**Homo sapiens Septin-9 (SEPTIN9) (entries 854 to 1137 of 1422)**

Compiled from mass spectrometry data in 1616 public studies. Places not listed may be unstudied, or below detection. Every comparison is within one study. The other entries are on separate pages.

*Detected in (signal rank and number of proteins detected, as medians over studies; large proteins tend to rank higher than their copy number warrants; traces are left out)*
- lung adenocarcinoma cells  rank 2000 of 7100 (2 studies, 550 to 3500)
- intervertebral disc (Homo sapiens with Mycobacterium tuberculosis)  rank 910 of 1400 (1 study)
- gastric tumor stroma  rank 960 of 1500 (1 study)
- lymph node perfusate  rank 940 of 1500 (1 study)
- AML cells  rank 1900 of 6000 (3 studies, 580 to 3500)
- WaGa cells (Homo sapiens with Merkel cell polyomavirus)  rank 1600 of 4200 (1 study)
- right ventricle myocardium  rank 1300 of 2600 (1 study)
- sputum  rank 1300 of 2600 (1 study)
- heart  rank 1700 of 4200 (3 studies, 620 to 1800)
- Huh7 cells (Homo sapiens with Zika virus)  rank 1100 of 1800 (1 study)
- skeletal muscle  rank 1600 of 3700 (6 studies, 640 to 2200)
- THP-1 cells (Homo sapiens with Semliki Forest virus)  rank 1800 of 4900 (1 study)
- mitral valve  rank 1500 of 3000 (1 study)
- CHP-212 cells  rank 1200 of 1900 (1 study)
- HK-2 cells  rank 1900 of 4600 (2 studies, 1600 to 2100)
- RMG-1 cells  rank 1400 of 2500 (1 study)
- soleus muscle  rank 1900 of 4700 (2 studies)
- intestine  rank 1300 of 2200 (1 study)
- blastocyst  rank 2100 of 5800 (1 study)
- pelvis bone marrow  rank 2100 of 5500 (1 study)
- thrombus  rank 1400 of 2300 (1 study)
- left ventricle myocardium  rank 1500 of 2700 (2 studies, 1300 to 1700)
- HEK293T cells (Homo sapiens with Severe acute respiratory syndrome coronavirus 2)  rank 2100 of 5200 (1 study)
- imBMEP-A cells  rank 1700 of 3500 (1 study)
- prostate tumor orthograft (Homo sapiens with Mus musculus)  rank 1700 of 3100 (1 study)
- right atrial appendage  rank 1900 of 3900 (1 study)
- skull bone marrow  rank 2100 of 4300 (1 study)
- vertebra bone marrow  rank 2400 of 5400 (1 study)
- hematopoietic stem cells  rank 2000 of 3500 (1 study)
- sperm  rank 2400 of 5000 (3 studies, 2300 to 2800)
- OCI cells  rank 1900 of 2900 (1 study)
- intracellular in epithelial cells (Pseudomonas aeruginosa with Homo sapiens)  rank 2300 of 4200 (1 study)
- OV231 cells  rank 3200 of 7200 (1 study)
- anterior lens capsule  rank 3100 of 5500 (1 study)
- GAMG cells  rank 4200 of 7400 (1 study)

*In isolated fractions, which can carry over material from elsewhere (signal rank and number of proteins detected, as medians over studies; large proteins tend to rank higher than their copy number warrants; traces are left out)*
- 16HBE14o- cells, microvesicles (Homo sapiens with Mycobacteroides abscessus)  rank 32 of 4500 (1 study)
- 16HBE14o- cells, microvesicles  rank 30 of 3800 (1 study)
- BEAS-2B cells, nucleus  rank 75 of 3600 (1 study)
- MDA-MB-231 cells, mitochondria  rank 58 of 2100 (1 study)
- fibroblasts, organelles  rank 120 of 6700 (1 study)
- fibroblasts, nucleus  rank 130 of 6600 (1 study)
- fibroblasts, organelles (Homo sapiens with Murine respirovirus)  rank 130 of 6700 (1 study)
- fibroblasts, nucleus (Homo sapiens with Murine respirovirus)  rank 130 of 6600 (1 study)
- SK-BR-3 cells, membranes  rank 86 of 2500 (1 study)
- KE-37 cells, centrosomes  rank 99 of 3000 (1 study)
- HAP1 cells, nucleus  rank 90 of 2400 (1 study)
- foreskin fibroblasts, cytoplasm  rank 150 of 5900 (1 study)
- skin fibroblasts, extracellular vesicles  rank 45 of 520 (1 study)
- spinal cord, synaptoneurosomes  rank 150 of 5500 (1 study)
- iPSC-derived cardiac fibroblast matrix, decellularized extracellular matrix  rank 160 of 5700 (1 study)
- T47D cells, mitochondria  rank 100 of 2100 (1 study)
- keratinocytes, integrin adhesion complexes  rank 88 of 1500 (1 study)
- MDA-MB-231 cells, nucleus  rank 170 of 4600 (1 study)
- MCF-12F cells, mitochondria  rank 120 of 2100 (1 study)
- PNT2 cells, membranes  rank 160 of 3000 (1 study)
- podocytes, integrin adhesion complexes  rank 52 of 320 (1 study)
- BLaER1 cells, chromatin  rank 210 of 4800 (1 study)
- glioblastoma cells, mitochondria-associated membranes  rank 280 of 7500 (1 study)
- HCT116 cells, mitochondria  rank 100 of 1000 (1 study)
- subventricular zone, extracellular matrix  rank 90 of 700 (1 study)
- HCT116 cells, nucleus  rank 200 of 3500 (3 studies, 87 to 420)
- PANC-1 cells, extracellular vesicles  rank 170 of 2500 (1 study)
- brain white matter, myelin  rank 240 of 4600 (1 study)
- Jurkat cells, SMA-resistant membranes  rank 140 of 1500 (1 study)
- angular gyrus, sarkosyl-insoluble fraction  rank 320 of 7500 (1 study)
- colorectal cancer cell lines, culture medium  rank 240 of 4100 (1 study)
- engineered vascular tissue, soluble extract  rank 350 of 8100 (1 study)
- stomach, ultrafiltrate below 10 kDa  rank 160 of 1700 (1 study)
- HD-MB03 cells, nucleus  rank 180 of 2200 (1 study)
- MDA-MB-231 cells, sheddome supernatant  rank 180 of 2100 (1 study)
- pancreatic cancer cell lines, cell surface  rank 240 of 3600 (1 study)
- MCF7 cells, membrane and organelle fraction  rank 170 of 1800 (1 study)
- engineered vascular tissue, ECM-enriched extract (guanidine)  rank 360 of 7800 (1 study)
- Huh7 cells, nucleus  rank 270 of 4200 (1 study)
- activated naive B cells, cytoplasm  rank 99 of 560 (1 study)
- cancer-associated fibroblasts, culture medium  rank 270 of 4100 (1 study)
- frontal cortex, extracellular matrix  rank 130 of 900 (1 study)
- Jurkat cells, extracellular vesicles  rank 230 of 3100 (2 studies, 140 to 330)
- PC-3 cells, membranes  rank 290 of 4600 (1 study)
- A549 cells, early endosomes (Homo sapiens with Influenza A virus)  rank 370 of 7400 (1 study)
- IMR-90 cells, insoluble fraction  rank 370 of 7300 (1 study)
- HBEC34-KT cells, culture medium  rank 320 of 5000 (1 study)
- SH-SY5Y cells, mitochondria  rank 250 of 3000 (1 study)
- cerebral cortex, synaptosomes  rank 130 of 840 (1 study)
- IMR-90 cells, soluble fraction  rank 380 of 7100 (1 study)
- RT4 cells, amyloid fraction  rank 170 of 1300 (1 study)
- IMR-90 cells, lysosomes  rank 170 of 1300 (1 study)
- Expi293F cells, extracellular vesicles  rank 260 of 2900 (1 study)
- MCF-7 cells, extracellular vesicles  rank 230 of 2100 (3 studies, 230 to 360)
- pancreatic cancer cell lines, nucleus  rank 270 of 2800 (1 study)
- HT-29 cells, extracellular vesicles  rank 250 of 2300 (1 study)
- cerebral cortex, microvessels  rank 420 of 6100 (1 study)
- brain, sarkosyl-insoluble fraction  rank 270 of 2500 (1 study)
- hippocampus, lysis buffer extract  rank 350 of 4300 (1 study)
- cerebral cortex, synaptoneurosomes  rank 400 of 5400 (1 study)
- pancreatic cancer cell lines, culture medium  rank 360 of 4100 (1 study)
- trophectoderm stem cells, nanovesicles  rank 260 of 2100 (1 study)
- SW480 cells, extracellular vesicles  rank 230 of 1600 (2 studies, 200 to 260)
- lung cancer cell lines, culture medium  rank 380 of 4100 (1 study)
- myoblasts, membranes  rank 330 of 3000 (1 study)
- COLO 205 cells, extracellular vesicles  rank 280 of 2100 (1 study)
- angular gyrus, Sarkosyl-soluble fraction  rank 400 of 4000 (1 study)
- iPSC-derived astrocytes, extracellular vesicles (Homo sapiens with JC polyomavirus)  rank 380 of 3600 (1 study)
- HCT116 cells, membranes  rank 350 of 3100 (2 studies, 170 to 540)
- HCT116 cells, extracellular vesicles  rank 270 of 1800 (1 study)
- apoptotic bodies, extracellular vesicles  rank 300 of 2200 (1 study)
- CD4+ T cells, extracellular vesicles  rank 200 of 1000 (1 study)
- HEK293F cells, cytoplasm  rank 500 of 5700 (1 study)
- Caco-2 cells, membranes  rank 340 of 2600 (1 study)
- RPE1 cells, DNA-protein cross-links  rank 310 of 2200 (1 study)
- fetal cortex cerebroids, cellular CHAPS-soluble fraction  rank 360 of 2700 (1 study)
- pancreatic stellate cells, culture medium  rank 320 of 2100 (1 study)
- brain, total lysate  rank 230 of 1100 (1 study)
- U2OS cells, microtubule-enriched residue  rank 380 of 2800 (1 study)
- hippocampus, RIPA buffer extract  rank 460 of 4200 (1 study)
- HCC4011 cells, culture medium  rank 210 of 850 (1 study)
- NCCIT cells, membranes  rank 420 of 3400 (1 study)
- vascular smooth muscle cells, extracellular vesicles  rank 450 of 3900 (1 study)
- iPSC-derived astrocytes, extracellular vesicles  rank 440 of 3600 (1 study)
- LNCaP cells, extracellular vesicles  rank 460 of 3800 (1 study)
- fibroblasts, mitochondria-enriched membranes  rank 410 of 3100 (1 study)
- myotubes, culture medium  rank 370 of 2500 (1 study)
- K562 cells, NP-40-soluble fraction  rank 550 of 5400 (1 study)
- SUIT-2 cells, culture medium  rank 330 of 1900 (1 study)
- dental pulp stem cells, culture medium  rank 360 of 2300 (1 study)
- SiHa cells, cytoplasm  rank 350 of 2200 (1 study)
- H1975 cells, culture medium  rank 190 of 640 (1 study)
- HEK293F cells, nucleus  rank 550 of 5100 (1 study)
- SK-N-BE(2)-C cells, plasma membrane  rank 540 of 4900 (1 study)
- HT-1197 cells, amyloid fraction  rank 300 of 1500 (1 study)
- A549 cells, late endosomes (Homo sapiens with Influenza A virus)  rank 660 of 7200 (1 study)
- virions (Human betaherpesvirus 5 with Homo sapiens)  rank 380 of 2300 (2 studies, 350 to 400)
- cancer-associated myofibroblasts, culture medium  rank 250 of 1000 (1 study)
- NCI-H358 cells in decellularized lung scaffold, extracellular matrix extract (Homo sapiens with Rattus norvegicus)  rank 450 of 3000 (1 study)
- KOPN-8 cells, cell surface  rank 380 of 2100 (1 study)
- frontal cortex, aggregate-depleted supernatant  rank 320 of 1500 (1 study)
- U2OS cells, nucleus  rank 330 of 1600 (1 study)
- HEK293F cells, microsomes  rank 490 of 3500 (1 study)
- frontal cortex, high-speed pellet  rank 280 of 1100 (1 study)
- MCF7 cells, nucleus  rank 260 of 980 (1 study)
- appendix, lysosome-enriched fraction  rank 390 of 2100 (1 study)
- placenta, extracellular matrix  rank 280 of 1100 (1 study)
- MDA-MB-231 cells, extracellular vesicles  rank 380 of 1900 (3 studies, 250 to 560)
- MDA-MB-468 cells, culture medium  rank 430 of 2400 (1 study)
- neutrophils, cytosol  rank 340 of 1500 (1 study)
- T24 cells, extracellular matrix  rank 260 of 880 (1 study)
- brain, extracellular vesicles  rank 440 of 2400 (2 studies, 360 to 520)
- brain microvascular endothelial cells, extracellular vesicles  rank 360 of 1500 (1 study)
- HepG2 cells, mitochondria  rank 370 of 1700 (1 study)
- primary NK cells, extracellular vesicles  rank 380 of 1700 (1 study)
- HNSCC cell lines, culture medium  rank 500 of 3000 (1 study)
- PANC-1 cells, culture medium  rank 430 of 2200 (2 studies, 380 to 490)
- aorta, heparin cation exchange peak  rank 400 of 1900 (1 study)
- trophectoderm stem cells, extracellular vesicles  rank 440 of 2300 (1 study)
- white matter, extracellular vesicles  rank 550 of 3500 (1 study)
- PC-3 cells, extracellular vesicles  rank 450 of 2300 (2 studies, 280 to 620)
- WI-26 fibroblasts, culture medium  rank 420 of 2000 (1 study)
- HEK293 cells, culture medium  rank 470 of 2500 (1 study)
- A549 cells, nucleus  rank 370 of 1500 (1 study)
- fetal cortex cerebroids, soluble ECM fraction  rank 500 of 2800 (1 study)
- HAP1 cells, mitochondria  rank 500 of 2700 (1 study)
- rhabdomyosarcoma cells, membranes  rank 650 of 4500 (1 study)
- glioblastoma cells, culture medium  rank 470 of 2300 (2 studies, 430 to 510)
- HL-60 cells, nucleus  rank 420 of 1900 (1 study)
- A549 cells, culture medium  rank 530 of 2900 (2 studies, 420 to 640)
- HEK293F cells, sucrose cushion pellet  rank 450 of 2000 (1 study)
- Huh7 cells, culture medium  rank 380 of 1400 (1 study)
- OE21 cells, culture medium  rank 350 of 1200 (1 study)
- HCT116 cells, culture medium  rank 500 of 2400 (2 studies, 460 to 530)
- stem cells from human exfoliated deciduous teeth, culture medium  rank 470 of 2100 (1 study)
- AMO-1 cells, cell surface  rank 590 of 3300 (3 studies, 580 to 790)
- MCF10A cells, extracellular vesicles  rank 480 of 2100 (1 study)
- bone marrow mesenchymal stromal cells, culture medium  rank 460 of 1900 (1 study)
- LS1034 cells, culture medium  rank 800 of 5700 (1 study)
- pancreatic ductal adenocarcinoma cells, secretome  rank 600 of 3100 (1 study)
- BEL-1 cells, cell surface  rank 520 of 2300 (1 study)
- iPSC-derived cortical neurons, insoluble fraction  rank 620 of 3200 (1 study)
- virions (Zaire ebolavirus with Homo sapiens)  rank 630 of 3300 (1 study)
- NBL-S cells, plasma membrane  rank 760 of 4800 (1 study)
- HEK293 cells, soluble fraction  rank 720 of 4300 (1 study)
- HT-29 cells, culture medium  rank 510 of 2200 (1 study)
- MRC-5 cells, membranes  rank 580 of 2800 (1 study)
- mesenchymal stromal cells, extracellular vesicles  rank 520 of 2200 (1 study)
- MIA PaCa-2 cells, soluble fraction  rank 500 of 2000 (1 study)
- iPSC-derived motor neurons, synaptosomes  rank 640 of 3300 (1 study)
- NB-EBC1 cells, plasma membrane  rank 800 of 5000 (1 study)
- BJ fibroblasts, protein aggregates  rank 440 of 1500 (1 study)
- RPE1 cells, chromatin  rank 770 of 4600 (1 study)
- HEK293T cells, REEP5-positive ER membrane vesicles  rank 690 of 3700 (1 study)
- MDA-MB-231 cells, membranes  rank 760 of 4300 (1 study)
- fibroblasts, mitochondria  rank 560 of 2300 (1 study)
- HF-TERT fibroblasts, cell surface (Homo sapiens with human cytomegalovirus)  rank 490 of 1700 (1 study)
- NLF cells, plasma membrane  rank 780 of 4300 (1 study)
- HEK293 cells, mitochondria  rank 770 of 4200 (5 studies, 520 to 1300)
- retina, lysis buffer extract  rank 800 of 4400 (1 study)
- pancreatic stellate cells, cell surface  rank 510 of 1800 (1 study)
- ASC52telo cells, extracellular vesicles  rank 760 of 3700 (1 study)
- TOM-1 cells, cell surface  rank 600 of 2300 (1 study)
- IMR-5 cells, plasma membrane  rank 850 of 4500 (1 study)
- LoVo cells, extracellular vesicles  rank 560 of 2000 (1 study)
- MDA-MB-231 cells, culture medium  rank 680 of 2800 (2 studies, 560 to 800)
- naive pluripotent stem cells, chromatin  rank 960 of 5600 (1 study)
- HIPEC cells, extracellular vesicles  rank 610 of 2200 (1 study)
- HEK293T cells, extracellular vesicles  rank 830 of 4200 (1 study)
- HCT116 cells, cytoplasm  rank 710 of 3000 (2 studies, 610 to 820)
- MDS-L cells, nucleus  rank 640 of 2400 (1 study)
- SW480 cells, culture medium  rank 630 of 2200 (1 study)
- SU-DHL-5 cells, chromatin  rank 780 of 3400 (1 study)
- iPSC-derived astrocytes, culture medium  rank 760 of 3100 (1 study)
- HIPEC cells, extracellular vesicles (Homo sapiens with Human betaherpesvirus 5)  rank 660 of 2300 (1 study)
- HEK293T cells, microsomes  rank 1100 of 6400 (1 study)
- liver, low-speed pellet  rank 850 of 3600 (1 study)
- KM12L4a cells, culture medium  rank 750 of 2700 (1 study)
- NCI-H358 tumoroids, extracellular matrix extract  rank 720 of 2500 (1 study)
- metastatic melanoma tissue, extracellular vesicles  rank 1100 of 6000 (1 study)
- RS4;11 cells, cell surface  rank 740 of 2600 (1 study)
- HEK293 cells, nucleoplasm  rank 930 of 4000 (1 study)
- KBM-7 cells, chromatin  rank 840 of 3200 (1 study)
- NGP cells, plasma membrane  rank 1100 of 5500 (1 study)
- K562 cells, mitochondria  rank 840 of 3100 (1 study)
- ARPE-19 cells, early endosomes  rank 760 of 2600 (1 study)
- MIA PaCa-2 cells, culture medium  rank 760 of 2500 (1 study)
- fibroblasts, cytosol  rank 1200 of 6100 (1 study)
- neuroblastoma xenograft, plasma membrane  rank 1000 of 4300 (1 study)
- T128 cells, cell surface  rank 810 of 2800 (1 study)
- EBV B lymphoblastoid cells, cell surface  rank 810 of 2700 (1 study)
- induced pluripotent stem cells, mitochondria-enriched membranes  rank 900 of 3300 (1 study)
- fibroblasts, cytosol (Homo sapiens with Murine respirovirus)  rank 1200 of 5900 (1 study)
- RPMI 8226 cells, cell surface  rank 940 of 3400 (1 study)
- retina, RIPA buffer extract  rank 1100 of 4600 (1 study)
- Kelly cells, plasma membrane  rank 940 of 3400 (1 study)
- bronchial epithelial cells, mucus  rank 1100 of 4000 (1 study)
- MDA-MB-231 cells, cytosol  rank 1200 of 4200 (1 study)
- BEAS-2B cells, cytoplasm  rank 1100 of 3800 (1 study)
- SH-SY5Y cells, plasma membrane  rank 1300 of 4600 (1 study)
- SK-N-AS cells, plasma membrane  rank 1200 of 4400 (1 study)
- LAPC-4 cells, extracellular vesicles  rank 1600 of 5600 (1 study)

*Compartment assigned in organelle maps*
- cytoplasm  MRC-5 cells, fibroblasts
- plasma membrane (UniProt gives cytoplasm and cytoskeleton)  MRC-5 cells, HFFF2 cells, fibroblasts, U2OS cells

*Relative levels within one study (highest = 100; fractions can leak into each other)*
- autonomic ganglia cancer cell lines 100, kidney cancer cell lines 56, biliary tract cancer cell lines 48, central nervous system cancer cell lines 46, down to haematopoietic and lymphoid cancer cell lines 23
- ABC-1 cells 100, RERF-LC-KJ cells 57, PC-3 cells 24
- neural progenitor cells 100, induced pluripotent stem cells 73, cortical neurons 29
- hepatic stellate cells 100, Kupffer cells 65, liver sinusoidal endothelial cells 55, hepatocytes 25
- foreskin fibroblasts 100, embryoid bodies 64, induced pluripotent stem cells 55
- HT-29 cells 100, induced pluripotent stem cells 61, RKO cells 31
- ACHN cells 100, A-498 cells 91, Caki-2 cells 90, Caki-1 cells 83, down to ECRF24 cells 18
- KOPN-8 cells cell surface 100, BEL-1 cells cell surface 60, TOM-1 cells cell surface 58, SUP-B15 cells cell surface 43, down to RS4;11 cells cell surface 32
- RS4;11 cells 100, SD-1 cells 87, KG-1 cells 76, MV4-11 cells 69, down to MM1 cells 4
- G-361 cells 100, SK-MEL-1 cells 83, SH-4 cells 79, SK-MEL-3 cells 46, down to A375 cells 40
- foreskin fibroblasts 100, 2102Ep cells 45, embryonic stem cells 39
- SK-N-AS cells 100, Jurkat cells 69, CAL-33 cells 51, HEK293T cells 20
- stromal vascular fraction 100, white adipose tissue 65, adipocytes 24
- RPE1 cells 100, HCT116 cells 68, U2OS cells 55, HEK293T cells 23
- SNU-387 cells 100, Hep3B cells 49, HLF cells 43, HLE cells 39, down to HuH-1 cells 19
- MCF7 cells 100, SK-MEL-2 cells 85, A431 cells 82, LPS141 cells 81, down to K562 cells 49
- H929 cells extracellular vesicles 100, MM.1S cells extracellular vesicles 23, U266 cells extracellular vesicles 3
- AsPC-1 cells 100, PANC-1 cells 84, SW1990 cells 79, Panc 10.05 cells 64, down to MIA PaCa-2 cells 30
- SNU-387 cells 100, Hep3B cells 49, HLF cells 43, HLE cells 40, down to HuH-1 cells 19
- fractions of blood plasma: extracellular vesicles 100
- GIN28 cells membranes 100, astrocytes membranes 83, GIN8 cells membranes 73, GIN31 cells membranes 40
- CaOV3 cells 100, JHOC-5 cells 91, SK-OV-3 cells 79, KURAMOCHI cells 78, down to ES-2 cells 26
- fractions of neural stem cells: cytosol 100, whole 89, nucleus 33
- fractions of aorta: heparin cation exchange peak 100, anion exchange late peak 37, whole extract 36
- fractions of MDA-MB-231 cells: large extracellular vesicles 100, small extracellular vesicles 56, motile vesicles 50, blebbisomes 31

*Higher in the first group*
- SARS-CoV-2 infection (24 h) vs mock — human Calu-3 cells — 1.4-fold (n=3)
- active eosinophilic esophagitis vs controls without active disease — esophageal biopsies from people — 1.6-fold (n=15)
- Barrett's esophagus vs normal esophagus — esophageal biopsies from humans — 7-fold (n=5)
- neoplastic parenchyma vs histologically healthy acinar parenchyma — microdissected parenchymal regions of pancreas from pancreatic ductal adenocarcinoma patients — 2.3-fold (n=9)
- GTPBP8 knockout vs wild type — mitochondria isolated from human HEK293 cells — 1.6-fold (n=3)
- induced hepatocytes vs iPSCs, both control — induced hepatocytes differentiated from human iPSCs in culture vs human induced pluripotent stem cells — 2.7-fold (n=5)
- day 8 vs day 0 of neuronal differentiation — H9 human embryonic stem cells differentiating into induced neurons by NGN2 induction — 1.3-fold (n=2)
- day 10 vs day 0 of neuronal differentiation — H9 human embryonic stem cells differentiating into induced neurons by NGN2 induction — 1.5-fold (n=2)
- day 12 vs day 0 of neuronal differentiation — H9 human embryonic stem cells differentiating into induced neurons by NGN2 induction — 1.5-fold (n=2)
- iPSC-derived endothelial cells (day 21) vs undifferentiated iPSCs — human iPSC-derived endothelial cells vs human induced pluripotent stem cells — 2-fold (n=3)
- day 3 vs day 0 of doxycycline-induced NGN3 differentiation — human NGN3-inducible iPSC-derived neurons (NGN3m line) differentiated in culture — 2.2-fold (n=3)
- day 5 vs day 0 of doxycycline-induced NGN3 differentiation — human NGN3-inducible iPSC-derived neurons (NGN3m line) differentiated in culture — 1.7-fold (n=3)
- day 11 of differentiation vs day 0 iPSCs — human Ff-I01 iPSCs differentiated into hepatocyte-like cells in 2D culture — 1.4-fold (n=3)
- day 13 of differentiation vs day 0 iPSCs — human Ff-I01 iPSCs differentiated into hepatocyte-like cells in 2D culture — 1.5-fold (n=3)
- day 17 of differentiation vs day 0 iPSCs — human Ff-I01 iPSCs differentiated into hepatocyte-like cells in 2D culture — 2-fold (n=2)
- day 21 of differentiation vs day 0 iPSCs — human Ff-I01 iPSCs differentiated into hepatocyte-like cells in 2D culture — 1.8-fold (n=3)
- polyomavirus BK nephropathy vs stable graft function control — formalin-fixed paraffin-embedded kidney transplant biopsies from patients — 3.8-fold (n=5, technical repeats)
- day 34 vs day 22 of differentiation — kidney organoids differentiated from human induced pluripotent stem cells — 1.5-fold (n=3)
- differentiation day 1 (24 h) vs proliferating myoblasts (day -1) — immortalized human KM155C25 skeletal muscle satellite cells — 1.3-fold (n=3)
- differentiation day 2 (48 h) vs proliferating myoblasts (day -1) — immortalized human KM155C25 skeletal muscle satellite cells — 1.4-fold (n=3)